# MAP4K4 BioID2 (N-terminal fusion) proximity labelling versus BioID2 alone in human DAOY medulloblastoma cells

DAOY medulloblastoma cells stably expressing MAP4K4 with the BioID2 biotin ligase fused to its N-terminus were compared with cells expressing BioID2 alone. BioID2 biotinylates proteins within a few nanometres, so proteins pulled down with streptavidin after biotin feeding mark the kinase's molecular neighbourhood. MAP4K4 is a Ser/Thr kinase that drives migration and invasion downstream of growth factor receptors. It is reported to associate with the STRIPAK complex through the striatins STRN3 and STRN4.

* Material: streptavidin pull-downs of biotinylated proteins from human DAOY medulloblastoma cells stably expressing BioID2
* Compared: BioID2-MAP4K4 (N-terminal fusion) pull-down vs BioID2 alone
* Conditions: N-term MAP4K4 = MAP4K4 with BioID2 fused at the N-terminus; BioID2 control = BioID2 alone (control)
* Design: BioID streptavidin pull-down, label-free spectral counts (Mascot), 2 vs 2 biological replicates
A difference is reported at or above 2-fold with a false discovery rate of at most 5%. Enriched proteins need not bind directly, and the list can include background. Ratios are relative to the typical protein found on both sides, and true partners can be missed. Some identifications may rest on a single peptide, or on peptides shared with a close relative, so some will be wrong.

Of 2456 proteins compared, 1 was enriched.

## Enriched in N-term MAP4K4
gene name	accession	protein	fold	replicates agreeing
MAP4K4	O95819	Mitogen-activated protein kinase kinase kinase kinase 4	36×	2/2

The one protein enriched over the ligase-only control is MAP4K4 itself, which here is the overexpressed, self-biotinylated fusion bait rather than an interactor. Its strong enrichment confirms that the fusion was expressed and captured. Proximity partners did not clear the threshold in this comparison.